Flavobacterium johnsoniae Fjoh_4573, DEAD-box ATP-dependent RNA helicase RhpA

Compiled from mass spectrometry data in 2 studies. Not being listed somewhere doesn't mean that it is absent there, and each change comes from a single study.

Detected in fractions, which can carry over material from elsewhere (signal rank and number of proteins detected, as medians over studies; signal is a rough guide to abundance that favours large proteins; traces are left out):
  cultured cells, outer membrane — no. 350 of 1800 (1 study)
  cultured cells, soluble fraction — no. 540 of 2400 (1 study)
  cultured cells, membranes — no. 500 of 1800 (1 study)